# EMP46 – Protein EMP46 in Saccharomyces cerevisiae [Q12396]

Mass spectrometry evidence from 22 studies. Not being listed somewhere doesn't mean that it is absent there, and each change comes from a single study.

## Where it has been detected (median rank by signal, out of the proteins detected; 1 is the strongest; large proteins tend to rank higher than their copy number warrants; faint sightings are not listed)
  colonies; no. 1100 of 2500 (1 study)
  cultured cells; no. 2100 of 3900 (15 studies, middle half 2000 to 2500)

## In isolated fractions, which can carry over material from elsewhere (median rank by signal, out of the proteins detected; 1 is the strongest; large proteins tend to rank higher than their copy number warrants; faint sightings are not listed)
  cultured cells, ER membranes, Rtn1 immunoisolation; no. 540 of 2300 (1 study)
  cultured cells, ER membranes, Elo3 immunoisolation; no. 570 of 2100 (1 study)

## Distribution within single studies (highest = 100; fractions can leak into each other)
  fractions of cultured cells: carbonate-washed membranes 100, ER membranes, Rtn1 immunoisolation 58, crude membranes 44, whole 13

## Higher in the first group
  wild-type Saccharomyces cerevisiae cells grown in SCD medium | tunicamycin (4 h) vs untreated | 4.5x (n=4)
  wild-type Saccharomyces cerevisiae cells grown in SCD medium | tunicamycin (4 h) vs untreated, in rpn4 deletion cells | 3.5x (n=4)
  Saccharomyces cerevisiae BY4741 cells | 2 h glycerol at 37°C vs glucose, wild type | 4.6x (n=4)
  whole-cell homogenate of Saccharomyces cerevisiae (strain SSY122) cells grown in SCD medium | 2 ug/ml tunicamycin (3 h) vs untreated | quantified only in tunicamycin (n=3)
  Saccharomyces cerevisiae cells | ethanol vs glucose as carbon source, wild type | 1.8x (n=4)
  whole-cell lysates of W303 yeast expressing V5-Pdr3 | PSD1 overexpression import stress vs no stress | 1.6x (n=3)
  whole cells of Saccharomyces cerevisiae strain BY4741 | oleate vs glucose as carbon source | 1.6x (n=4)

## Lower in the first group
  Saccharomyces cerevisiae cells | 2 h recovery vs YPE growth, wild type | 1.8x (n=3)
  Saccharomyces cerevisiae BY4741 yeast cells | spe1 deletion vs wild type, both under 6 h nitrogen starvation | 3.3x (n=4)
  Saccharomyces cerevisiae W303-derived yeast cells | atg13 deletion vs wild type, both under nitrogen starvation | 1.9x (n=3)
  Saccharomyces cerevisiae W303-derived yeast cells | atg13 pho81 double deletion vs wild type, both under nitrogen starvation | 1.9x (n=3)

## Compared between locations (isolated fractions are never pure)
  Saccharomyces cerevisiae cells expressing Elo3 bait grown in SCD complete medium | Elo3-isolated ER membranes vs whole cell lysate | 16x higher (n=3)
  Saccharomyces cerevisiae cells expressing Rtn1 bait grown in SCD complete medium | Rtn1-isolated ER membranes vs whole cell lysate | 16x higher (n=3)